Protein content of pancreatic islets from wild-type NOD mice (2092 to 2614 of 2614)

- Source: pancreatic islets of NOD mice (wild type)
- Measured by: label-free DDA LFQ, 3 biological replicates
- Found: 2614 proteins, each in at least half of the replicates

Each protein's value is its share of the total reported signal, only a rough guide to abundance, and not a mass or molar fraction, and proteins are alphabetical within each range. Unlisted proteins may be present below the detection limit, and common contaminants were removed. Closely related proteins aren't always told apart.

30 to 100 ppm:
Symbol	Name
Abcb10	ATP-binding cassette sub-family B member 10, mitochondrial
Abcf3	ATP-binding cassette sub-family F member 3
Abhd10	Palmitoyl-protein thioesterase ABHD10, mitochondrial
Abraxas2	BRISC complex subunit Abraxas 2
Acot9/Acot10	Acyl-coenzyme A thioesterase 9, mitochondrial
Acsl1	Long-chain-fatty-acid--CoA ligase 1
Acsl4	Long-chain-fatty-acid--CoA ligase 4
Adpgk	ADP-dependent glucokinase
Aga	N(4)-(beta-N-acetylglucosaminyl)-L-asparaginase
Alad	Delta-aminolevulinic acid dehydratase
Aldh1a7	Aldehyde dehydrogenase, cytosolic 1
Alg11	GDP-Man:Man(3)GlcNAc(2)-PP-Dol alpha-1,2-mannosyltransferase
Alg3	Dol-P-Man:Man(5)GlcNAc(2)-PP-Dol alpha-1,3-mannosyltransferase
Ank3	Ankyrin-3
Ankrd44	Serine/threonine-protein phosphatase 6 regulatory ankyrin repeat subunit B
Ano10	Anoctamin-10
Arfgap1	ADP-ribosylation factor GTPase-activating protein 1
Arfgef1	Brefeldin A-inhibited guanine nucleotide-exchange protein 1
Arhgef16	Rho guanine nucleotide exchange factor 16
Arih1	E3 ubiquitin-protein ligase ARIH1
Armc8	Armadillo repeat-containing protein 8
Arsa	Arylsulfatase A
Atg3	Ubiquitin-like-conjugating enzyme ATG3
Atg4b	Cysteine protease ATG4B
Atp2b4	Plasma membrane calcium-transporting ATPase 4
Atp2c1	Calcium-transporting ATPase type 2C member 1
Atp9a	Probable phospholipid-transporting ATPase IIA
Atxn2l	Ataxin-2-like protein
Babam2	BRISC and BRCA1-A complex member 2
Bace2	Beta-secretase 2
Bag2	BAG family molecular chaperone regulator 2
Bag5	BAG family molecular chaperone regulator 5
Bag6	Large proline-rich protein BAG6
Baiap2l1	BAR/IMD domain-containing adapter protein 2-like 1
Baiap3	BAI1-associated protein 3
Bin2	Bridging integrator 2
Bnip1	Vesicle transport protein SEC20
C2cd2l	Phospholipid transfer protein C2CD2L
Camk2d	Calcium/calmodulin-dependent protein kinase type II subunit delta
Cast	Calpastatin
Cc2d1b	Coiled-coil and C2 domain-containing protein 1B
Cd2ap	CD2-associated protein
Cd82	CD82 antigen
Cdk9	Cyclin-dependent kinase 9
Cdkn1b	Cyclin-dependent kinase inhibitor 1B
Cfl2	Cofilin-2
Chid1	Chitinase domain-containing protein 1
Cmpk2	UMP-CMP kinase 2, mitochondrial
Cnot1	CCR4-NOT transcription complex subunit 1
Cnpy4	Protein canopy homolog 4
Cobll1	Cordon-bleu protein-like 1
Cog2	Conserved oligomeric Golgi complex subunit 2
Cog3	Conserved oligomeric Golgi complex subunit 3
Cog5	Conserved oligomeric Golgi complex subunit 5
Cog7	Conserved oligomeric Golgi complex subunit 7
Cops5	COP9 signalosome complex subunit 5
Cox6a1	Cytochrome c oxidase subunit 6A1, mitochondrial
Cox7a2l	Cytochrome c oxidase subunit 7A2-like, mitochondrial
Cpox	Oxygen-dependent coproporphyrinogen-III oxidase, mitochondrial
Cpsf3	Cleavage and polyadenylation specificity factor subunit 3
Crat	Carnitine O-acetyltransferase
Crk	Adapter molecule crk
Crybb3	Beta-crystallin B3
Csnk2a2	Casein kinase II subunit alpha'
Cstf2	Cleavage stimulation factor subunit 2
Ctsc	Dipeptidyl peptidase 1
Cygb	Cytoglobin
Dcaf8	DDB1- and CUL4-associated factor 8
Dcn	Decorin
Dcun1d1	DCN1-like protein 1
Ddah2	Putative hydrolase DDAH2
Diaph1	Protein diaphanous homolog 1
Dlg1	Disks large homolog 1
Dlgap4	Disks large-associated protein 4
Dmxl2	DmX-like protein 2
Dnaja3	DnaJ homolog subfamily A member 3, mitochondrial
Dnajc1	DnaJ homolog subfamily C member 1
Dnajc10	DnaJ homolog subfamily C member 10
Dnajc9	DnaJ homolog subfamily C member 9
Dsp	Desmoplakin
Ears2	Nondiscriminating glutamyl-tRNA synthetase EARS2, mitochondrial
Efl1	Elongation factor-like GTPase 1
Eif2b4	Translation initiation factor eIF2B subunit delta
Eif4g3	Eukaryotic translation initiation factor 4 gamma 3
Eipr1	EARP and GARP complex-interacting protein 1
Elmo1	Engulfment and cell motility protein 1
Elp2	Elongator complex protein 2
Emb	Embigin
Emc8	ER membrane protein complex subunit 8
Emilin1	EMILIN-1
Epb41l2	Band 4.1-like protein 2
Eps15l1	Epidermal growth factor receptor substrate 15-like 1
Ergic2	Endoplasmic reticulum-Golgi intermediate compartment protein 2
Ergic3	Endoplasmic reticulum-Golgi intermediate compartment protein 3
Evl	Ena/VASP-like protein
Exoc2	Exocyst complex component 2
Exoc4	Exocyst complex component 4
Exoc5	Exocyst complex component 5
Exoc8	Exocyst complex component 8
Fam120c	Constitutive coactivator of PPAR-gamma-like protein 2
Fam91a1	Protein FAM91A1
Farp1	FERM, ARHGEF and pleckstrin domain-containing protein 1
Fbn1	Fibrillin-1
Fbxo2	F-box only protein 2
Fbxo6	F-box only protein 6
Ftl1	Ferritin light chain 1
Galc	Galactocerebrosidase
Gcc2	GRIP and coiled-coil domain-containing protein 2
Gch1	GTP cyclohydrolase 1
Gfm1	Elongation factor G, mitochondrial
Gga1	ADP-ribosylation factor-binding protein GGA1
Ggh	Gamma-glutamyl hydrolase
Git1	ARF GTPase-activating protein GIT1
Glp1r	Glucagon-like peptide 1 receptor
Glyr1	Cytokine-like nuclear factor N-PAC
Golph3l	Golgi phosphoprotein 3-like
Gprin1	G protein-regulated inducer of neurite outgrowth 1
Gsk3a	Glycogen synthase kinase-3 alpha
H2-Eb1	H-2 class II histocompatibility antigen, E-Q beta chain
Hapln4	Hyaluronan and proteoglycan link protein 4
Hddc3	Guanosine-3',5'-bis(diphosphate) 3'-pyrophosphohydrolase MESH1
Hint2	Adenosine 5'-monophosphoramidase HINT2
Hook1	Protein Hook homolog 1
Hsdl2	Hydroxysteroid dehydrogenase-like protein 2
Iah1	Isoamyl acetate-hydrolyzing esterase 1 homolog
Ide	Insulin-degrading enzyme
Ifi30	Gamma-interferon-inducible lysosomal thiol reductase
Igbp1	Immunoglobulin-binding protein 1
Ilvbl	2-hydroxyacyl-CoA lyase 2
Ipo9	Importin-9
Iqgap2	Ras GTPase-activating-like protein IQGAP2
Irgq	Immunity-related GTPase family Q protein
Itgav	Integrin alpha-V
Kif1a	Kinesin-like protein KIF1A
L2hgdh	L-2-hydroxyglutarate dehydrogenase, mitochondrial
Larp7	La-related protein 7
Ldhb	L-lactate dehydrogenase B chain
Lgals9	Galectin-9
Lmf2	Lipase maturation factor 2
Lnpep	Leucyl-cystinyl aminopeptidase
Lrrfip2	Leucine-rich repeat flightless-interacting protein 2
Lsm3	U6 snRNA-associated Sm-like protein LSm3
Lss	Lanosterol synthase
Man1a1	Mannosyl-oligosaccharide 1,2-alpha-mannosidase IA
Map7	Ensconsin
Mat2b	Methionine adenosyltransferase 2 subunit beta
Mcam	Cell surface glycoprotein MUC18
Mcm3	DNA replication licensing factor MCM3
Mcu	Calcium uniporter protein, mitochondrial
Memo1	Protein MEMO1
Mgat2	Alpha-1,6-mannosyl-glycoprotein 2-beta-N-acetylglucosaminyltransferase
Mindy1	Ubiquitin carboxyl-terminal hydrolase MINDY-1
Mri1	Methylthioribose-1-phosphate isomerase
Mrps27	Small ribosomal subunit protein mS27
Mtch1	Mitochondrial carrier homolog 1
Mttp	Microsomal triglyceride transfer protein large subunit
Myg1	MYG1 exonuclease
Mylk	Myosin light chain kinase, smooth muscle
Myo1e/Myo1f	Unconventional myosin-Ie
Ncoa5	Nuclear receptor coactivator 5
Ncstn	Nicastrin
Ndufaf2	NADH dehydrogenase [ubiquinone] 1 alpha subcomplex assembly factor 2
Nhlrc2	NHL repeat-containing protein 2
Nit2	Omega-amidase NIT2
Nmi	N-myc-interactor
Nmral1	NmrA-like family domain-containing protein 1
Nol3	Nucleolar protein 3
Nqo2	Ribosyldihydronicotinamide dehydrogenase [quinone]
Nrbp1	Nuclear receptor-binding protein
Nub1	NEDD8 ultimate buster 1
Nudcd1	NudC domain-containing protein 1
Nudcd2	NudC domain-containing protein 2
Nudt2	Bis(5'-nucleosyl)-tetraphosphatase [asymmetrical]
Nup210	Nuclear pore membrane glycoprotein 210
Nup98	Nuclear pore complex protein Nup98-Nup96
Ogt	UDP-N-acetylglucosamine--peptide N-acetylglucosaminyltransferase 110 kDa subunit
Os9	Protein OS-9
Oxsm	3-oxoacyl-[acyl-carrier-protein] synthase, mitochondrial
Pacs1	Phosphofurin acidic cluster sorting protein 1
Pals2	Protein PALS2
Parp9	Protein mono-ADP-ribosyltransferase PARP9
Parva	Alpha-parvin
Pawr	PRKC apoptosis WT1 regulator protein
Pcbp3	Poly(rC)-binding protein 3
Pdcd10	Programmed cell death protein 10
Pde12	2',5'-phosphodiesterase 12
Pde3b	cGMP-inhibited 3',5'-cyclic phosphodiesterase 3B
Pex14	Peroxisomal membrane protein PEX14
Pick1	PRKCA-binding protein
Pin1	Peptidyl-prolyl cis-trans isomerase NIMA-interacting 1
Pithd1	PITH domain-containing protein 1
Pls3	Plastin-3
Polr2b	DNA-directed RNA polymerase II subunit RPB2
Ppm1l	Protein phosphatase 1L
Ppp1r8	Nuclear inhibitor of protein phosphatase 1
Ppp3r1	Calcineurin subunit B type 1
Ppp6r1	Serine/threonine-protein phosphatase 6 regulatory subunit 1
Prkar1b	cAMP-dependent protein kinase type I-beta regulatory subunit
Prkca	Protein kinase C alpha type
Prkra	Interferon-inducible double-stranded RNA-dependent protein kinase activator A
Prp4k	Serine/threonine-protein kinase PRP4 homolog
Prrc2c	Protein PRRC2C
Prune1	Exopolyphosphatase PRUNE1
Prune2	Protein prune homolog 2
Pym1	Partner of Y14 and mago
Q8VE95	UPF0598 protein C8orf82 homolog
Q9CYI0	Protein Njmu-R1
Qsox1	Sulfhydryl oxidase 1
Qsox2	Sulfhydryl oxidase 2
Rab24	Ras-related protein Rab-24
Rab35	Ras-related protein Rab-35
Rab9a	Ras-related protein Rab-9A
Rabac1	Prenylated Rab acceptor protein 1
Rabl6	Rab-like protein 6
Rala	Ras-related protein Ral-A
Rap1gap	Rap1 GTPase-activating protein 1
Rbm10	RNA-binding protein 10
Rbm17	Splicing factor 45
Rbm47	RNA-binding protein 47
Rnmt	mRNA cap guanine-N(7) methyltransferase
RO60	RNA-binding protein Ro60
Rraga/Rragb	Ras-related GTP-binding protein A
Safb2	Scaffold attachment factor B2
Sap18	Histone deacetylase complex subunit SAP18
Sardh	Sarcosine dehydrogenase, mitochondrial
Sart1	U4/U6.U5 tri-snRNP-associated protein 1
Scamp2	Secretory carrier-associated membrane protein 2
Scrn2	Secernin-2
Serpina10	Protein Z-dependent protease inhibitor
Setd3	Actin-histidine N-methyltransferase
Sfxn2	Sideroflexin-2
Sgsm1	Small G protein signaling modulator 1
Sh3kbp1	SH3 domain-containing kinase-binding protein 1
Shc1/Shc2	SHC-transforming protein 1
Shpk	Sedoheptulokinase
Shtn1	Shootin-1
Slc16a10	Monocarboxylate transporter 10
Slc25a10	Mitochondrial dicarboxylate carrier
Slc25a35	Solute carrier family 25 member 35
Slc25a42	Mitochondrial coenzyme A transporter SLC25A42
Slc7a8	Large neutral amino acids transporter small subunit 2
Smarce1	SWI/SNF-related matrix-associated actin-dependent regulator of chromatin subfamily E member 1
Smpd2	Sphingomyelin phosphodiesterase 2
Snap47	Synaptosomal-associated protein 47
Sncb	Beta-synuclein
Snw1	SNW domain-containing protein 1
Snx4	Sorting nexin-4
Snx9	Sorting nexin-9
Son	Protein SON
Spag7	Sperm-associated antigen 7
Spart	Spartin
Sphk2	Sphingosine kinase 2
Spryd4	SPRY domain-containing protein 4
Sqstm1	Sequestosome-1
Sra1	Steroid receptor RNA activator 1
Srp19	Signal recognition particle 19 kDa protein
Srsf9	Serine/arginine-rich splicing factor 9
Sting1	Stimulator of interferon genes protein
Stk38	Serine/threonine-protein kinase 38
Stxbp2	Syntaxin-binding protein 2
Supt16h	FACT complex subunit SPT16
Supv3l1	ATP-dependent RNA helicase SUPV3L1, mitochondrial
Synj1	Synaptojanin-1
Synj2bp	Synaptojanin-2-binding protein
Synrg	Synergin gamma
Taok3	Serine/threonine-protein kinase TAO3
Tbc1d1	TBC1 domain family member 1
Tbcd	Tubulin-specific chaperone D
Tfam	Transcription factor A, mitochondrial
Thnsl1	Threonine synthase-like 1
Tjp2	Tight junction protein 2
Tmem33	Transmembrane protein 33
Tmem63a	Mechanosensitive cation channel TMEM63A
Tmem87a	Transmembrane protein 87A
Tmod2	Tropomodulin-2
Tmod3	Tropomodulin-3
Tnpo3	Transportin-3
Tns3	Tensin-3
Tom1	Target of Myb1 membrane trafficking protein
Top2b	DNA topoisomerase 2-beta
Trabd	TraB domain-containing protein
Trappc12	Trafficking protein particle complex subunit 12
Trmt6	tRNA (adenine(58)-N(1))-methyltransferase non-catalytic subunit TRM6
Trnt1	CCA tRNA nucleotidyltransferase 1, mitochondrial
Tspan13	Tetraspanin-13
Tubg1/Tubg2	Tubulin gamma-1 chain
Twsg1	Twisted gastrulation protein homolog 1
Uba52/Ubc/Ubb	Ubiquitin-ribosomal protein eL40 fusion protein
Ubl4a	Ubiquitin-like protein 4A
Ufsp2	Ufm1-specific protease 2
Uprt	Uracil phosphoribosyltransferase homolog
Usp15	Ubiquitin carboxyl-terminal hydrolase 15
Usp39	Ubiquitin carboxyl-terminal hydrolase 39
Usp4	Ubiquitin carboxyl-terminal hydrolase 4
Usp47	Ubiquitin carboxyl-terminal hydrolase 47
Usp7	Ubiquitin carboxyl-terminal hydrolase 7
Vamp4	Vesicle-associated membrane protein 4
Vps26a	Vacuolar protein sorting-associated protein 26A
Vps53	Vacuolar protein sorting-associated protein 53 homolog
Vsnl1	Visinin-like protein 1
Vti1b	Vesicle transport through interaction with t-SNAREs homolog 1B
Wbp11	WW domain-binding protein 11
Wdr6	tRNA (34-2'-O)-methyltransferase regulator WDR6
Wdr82	WD repeat-containing protein 82
Wnk1	Serine/threonine-protein kinase WNK1
Xpo5	Exportin-5
Xrcc6	X-ray repair cross-complementing protein 6
Xrn1	5'-3' exoribonuclease 1
Ybx3	Y-box-binding protein 3
Yme1l1	ATP-dependent zinc metalloprotease YME1L1
Zc3h15	Zinc finger CCCH domain-containing protein 15
Zc3h18	Zinc finger CCCH domain-containing protein 18
Zw10	Centromere/kinetochore protein zw10 homolog
Zyx	Zyxin

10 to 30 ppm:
Gene	Protein name
Acat2	Acetyl-CoA acetyltransferase, cytosolic
Acsf2	Medium-chain acyl-CoA ligase ACSF2, mitochondrial
Acsf3	Malonate--CoA ligase ACSF3, mitochondrial
Actr10	Actin-related protein 10
Ado	2-aminoethanethiol dioxygenase
Adss2	Adenylosuccinate synthetase isozyme 2
Afg1l	AFG1-like ATPase
Aida	Axin interactor, dorsalization-associated protein
Aif1	Allograft inflammatory factor 1
Aig1	Androgen-induced gene 1 protein
Aldh1l1	Cytosolic 10-formyltetrahydrofolate dehydrogenase
Aldoc	Fructose-bisphosphate aldolase C
Alg12	Dol-P-Man:Man(7)GlcNAc(2)-PP-Dol alpha-1,6-mannosyltransferase
Angel2	Protein angel homolog 2
Angptl7	Angiopoietin-related protein 7
Ankfy1	Rabankyrin-5
Apoe	Apolipoprotein E
Arfip2	Arfaptin-2
Arfrp1	ADP-ribosylation factor-related protein 1
Arhgap17	Rho GTPase-activating protein 17
Arhgef7	Rho guanine nucleotide exchange factor 7
Armt1	Damage-control phosphatase ARMT1
Asap1	Arf-GAP with SH3 domain, ANK repeat and PH domain-containing protein 1
Ascc2	Activating signal cointegrator 1 complex subunit 2
Ascc3	Activating signal cointegrator 1 complex subunit 3
Banf1	Barrier-to-autointegration factor
Bcam	Basal cell adhesion molecule
Bdh1	D-beta-hydroxybutyrate dehydrogenase, mitochondrial
Bsdc1	BSD domain-containing protein 1
Ca2	Carbonic anhydrase 2
Casp3	Caspase-3
Casp6	Caspase-6
Cckar	Cholecystokinin receptor type A
Cd48	CD48 antigen
Cdkn2aip	CDKN2A-interacting protein
Ces1d	Carboxylesterase 1D
Clasp1	CLIP-associating protein 1
Clps	Colipase
Cnrip1	CB1 cannabinoid receptor-interacting protein 1
Cog1	Conserved oligomeric Golgi complex subunit 1
Coq8a	Atypical kinase COQ8A, mitochondrial
Coro2b	Coronin-2B
Cpsf1	Cleavage and polyadenylation specificity factor subunit 1
Cpt1a	Carnitine O-palmitoyltransferase 1, liver isoform
Csad/Gadl1	Cysteine sulfinic acid decarboxylase
Csk	Tyrosine-protein kinase CSK
Ctcf	Transcriptional repressor CTCF
Ctnnbl1	Beta-catenin-like protein 1
Ctsh	Pro-cathepsin H
Ctss	Cathepsin S
Cul2	Cullin-2
Cuzd1	CUB and zona pellucida-like domain-containing protein 1
Cybb	NADPH oxidase 2
Ddhd2	Triacylglycerol hydrolase DDHD2
Ddx18	ATP-dependent RNA helicase DDX18
Dnajb12	DnaJ homolog subfamily B member 12
Dnajc11	DnaJ homolog subfamily C member 11
Dnajc7	DnaJ homolog subfamily C member 7
Dnm3	Dynamin-3
Dnmt1	DNA (cytosine-5)-methyltransferase 1
Dock2	Dedicator of cytokinesis protein 2
Dpf2	Zinc finger protein ubi-d4
Dpp9	Dipeptidyl peptidase 9
Dr1	Protein Dr1
Dtx3l	E3 ubiquitin-protein ligase DTX3L
Dus3l	tRNA-dihydrouridine(47) synthase [NAD(P)(+)]-like
Echdc2	Enoyl-CoA hydratase domain-containing protein 2, mitochondrial
Elapor2	Endosome/lysosome-associated apoptosis and autophagy regulator family member 2
Eml1	Echinoderm microtubule-associated protein-like 1
Eml4	Echinoderm microtubule-associated protein-like 4
Enpp4	Bis(5'-adenosyl)-triphosphatase enpp4
Ensa	Alpha-endosulfine
Eps15	Epidermal growth factor receptor substrate 15
Erlec1	Endoplasmic reticulum lectin 1
Esrp1	Epithelial splicing regulatory protein 1
Exog	Nuclease EXOG, mitochondrial
Fabp3	Fatty acid-binding protein, heart
Fggy	FGGY carbohydrate kinase domain-containing protein
Fhip2a	FHF complex subunit HOOK interacting protein 2A
Fip1l1	Pre-mRNA 3'-end-processing factor FIP1
Fkbp15	FK506-binding protein 15
Flot2	Flotillin-2
Fmr1	Fragile X messenger ribonucleoprotein 1
Fn3krp	Ketosamine-3-kinase
Gbp5	Guanylate-binding protein 5
Get4	Golgi to ER traffic protein 4 homolog
Gnl1	Guanine nucleotide-binding protein-like 1
Golga2	Golgin subfamily A member 2
Gpr107	Protein GPR107
Grk2/Grk3	Beta-adrenergic receptor kinase 1
Gss	Glutathione synthetase
Gtf2f1	General transcription factor IIF subunit 1
H2-DMb1	Class II histocompatibility antigen, M beta 1 chain
Hccs	Holocytochrome c-type synthase
Hdhd3	Haloacid dehalogenase-like hydrolase domain-containing protein 3
Il16	Pro-interleukin-16
Isoc2a	Isochorismatase domain-containing protein 2A
Itga3	Integrin alpha-3
Kdm1a	Lysine-specific histone demethylase 1A
Ldhd	Probable D-lactate dehydrogenase, mitochondrial
Loxl2	Lysyl oxidase homolog 2
Madd	MAP kinase-activating death domain protein
Maged1	Melanoma-associated antigen D1
Manba	Beta-mannosidase
Map1s	Microtubule-associated protein 1S
Mapk9/Mapk10	Mitogen-activated protein kinase 9
Mapre3	Microtubule-associated protein RP/EB family member 3
Mboat7	Membrane-bound acylglycerophosphatidylinositol O-acyltransferase MBOAT7
Mcm5	DNA replication licensing factor MCM5
Mettl16	RNA N(6)-adenosine-methyltransferase METTL16
Mfsd1	Lysosomal dipeptide transporter MFSD1
Mob4	MOB-like protein phocein
Mon2	Protein MON2 homolog
Mpdu1	Mannose-P-dolichol utilization defect 1 protein
Mrpl37	Large ribosomal subunit protein mL37
Mthfs	5-formyltetrahydrofolate cyclo-ligase
Mtnd4	NADH-ubiquinone oxidoreductase chain 4
Nasp	Nuclear autoantigenic sperm protein
Nbea	Neurobeachin
Nek9	Serine/threonine-protein kinase Nek9
Nelfb	Negative elongation factor B
Nell1	Protein kinase C-binding protein NELL1
Nemf	Ribosome quality control complex subunit NEMF
Nhp2	H/ACA ribonucleoprotein complex subunit 2
Nr3c1	Glucocorticoid receptor
Nudt7	Peroxisomal coenzyme A diphosphatase NUDT7
Nup214	Nuclear pore complex protein Nup214
Nxf1	Nuclear RNA export factor 1
Osbpl11/Osbpl10	Oxysterol-binding protein-related protein 11
Pacsin2	Protein kinase C and casein kinase substrate in neurons protein 2
Pak4	Serine/threonine-protein kinase PAK 4
Pelo	Protein pelota homolog
Pelp1	Proline-, glutamic acid- and leucine-rich protein 1
Pi4k2a	Phosphatidylinositol 4-kinase type 2-alpha
Pigs	GPI-anchor transamidase component PIGS
Pik3c2a	Phosphatidylinositol 4-phosphate 3-kinase C2 domain-containing subunit alpha
Pik3r4	Phosphoinositide 3-kinase regulatory subunit 4
Pip4k2a/Pip4k2b	Phosphatidylinositol 5-phosphate 4-kinase type-2 alpha
Pip4k2c	Phosphatidylinositol 5-phosphate 4-kinase type-2 gamma
Plcg2	1-phosphatidylinositol 4,5-bisphosphate phosphodiesterase gamma-2
Pnpt1	Polyribonucleotide nucleotidyltransferase 1, mitochondrial
Polr2a	DNA-directed RNA polymerase II subunit RPB1
Polr2h	DNA-directed RNA polymerases I, II, and III subunit RPABC3
Ppcs	Phosphopantothenate--cysteine ligase
Ppie	Peptidyl-prolyl cis-trans isomerase E
Ppp1r9b	Neurabin-2
Ppp4c	Serine/threonine-protein phosphatase 4 catalytic subunit
Ppp4r2	Serine/threonine-protein phosphatase 4 regulatory subunit 2
Prpf4	U4/U6 small nuclear ribonucleoprotein Prp4
Prrc2a	Protein PRRC2A
Prss53	Serine protease 53
Ptges2	Prostaglandin E synthase 2
Q6PIU9	Uncharacterized protein FLJ45252 homolog
Rab12	Ras-related protein Rab-12
Rbm15	RNA-binding protein 15
Rbm26	RNA-binding protein 26
Rbm42	RNA-binding protein 42
Reep6	Receptor expression-enhancing protein 6
Reg2	Lithostathine-2
Reps1/Reps2	RalBP1-associated Eps domain-containing protein 1
Rgs10	Regulator of G-protein signaling 10
Rpe	Ribulose-phosphate 3-epimerase
S100a13	Protein S100-A13
Sccpdh	Saccharopine dehydrogenase-like oxidoreductase
Sec24a	Protein transport protein Sec24A
Sez6l2	Seizure 6-like protein 2
Sf3b5	Splicing factor 3B subunit 5
Sh3gl1/Sh3gl2	Endophilin-A2
Sirt5	NAD-dependent protein deacylase sirtuin-5, mitochondrial
Slc27a4	Long-chain fatty acid transport protein 4
Slc4a7	Sodium bicarbonate cotransporter 3
Smchd1	Structural maintenance of chromosomes flexible hinge domain-containing protein 1
Sntb1	Beta-1-syntrophin
Snx27	Sorting nexin-27
Strn3	Striatin-3
Sun1	SUN domain-containing protein 1
Syt7	Synaptotagmin-7
Sytl5	Synaptotagmin-like protein 5
Tex10	Testis-expressed protein 10
Tnks1bp1	182 kDa tankyrase-1-binding protein
Tor3a	Torsin-3A
Trappc5	Trafficking protein particle complex subunit 5
Trip12	E3 ubiquitin-protein ligase TRIP12
Trir	Telomerase RNA component interacting RNase
Tsr2	Pre-rRNA-processing protein TSR2 homolog
Ube3a	Ubiquitin-protein ligase E3A
Unc93b1	Protein unc-93 homolog B1
Vps25	Vacuolar protein-sorting-associated protein 25
Vps51	Vacuolar protein sorting-associated protein 51 homolog
Vstm2l	V-set and transmembrane domain-containing protein 2-like protein
Was	Actin nucleation-promoting factor WAS
Wasf2	Actin-binding protein WASF2
Wdfy4	WD repeat- and FYVE domain-containing protein 4
Wdr77	Methylosome protein WDR77
Yy1	Transcriptional repressor protein YY1
Zc3h11a	Zinc finger CCCH domain-containing protein 11A
Znf22	Zinc finger protein 22

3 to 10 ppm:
Gene	Protein name
Arg2	Arginase-2, mitochondrial
Commd2	COMM domain-containing protein 2
Dcx	Neuronal migration protein doublecortin
Fam20c	Extracellular serine/threonine protein kinase FAM20C
Gopc	Golgi-associated PDZ and coiled-coil motif-containing protein
Ints3	Integrator complex subunit 3
Itpr3	Inositol 1,4,5-trisphosphate-gated calcium channel ITPR3
Polr2e	DNA-directed RNA polymerases I, II, and III subunit RPABC1
Slc9a7	Sodium/hydrogen exchanger 7
Tbl1xr1/Tbl1x	F-box-like/WD repeat-containing protein TBL1XR1
Yif1a	Protein YIF1A

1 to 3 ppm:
Symbol	Description
Plscr3	Phospholipid scramblase 3